== Extended synaptotagmin 1 (ESYT1) in Chlorocebus sabaeus ==

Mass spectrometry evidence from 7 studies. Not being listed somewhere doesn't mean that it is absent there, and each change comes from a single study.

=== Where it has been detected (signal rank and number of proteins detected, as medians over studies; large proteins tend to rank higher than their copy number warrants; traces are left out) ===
- COS-7 cells; rank 230 of 7900 (1 study)
- Vero E6 cells (Chlorocebus sabaeus with Severe acute respiratory syndrome coronavirus 2); rank 430 of 2900 (6 studies, 340 to 1100)
- Vero E6 cells; rank 760 of 5100 (2 studies, 570 to 950)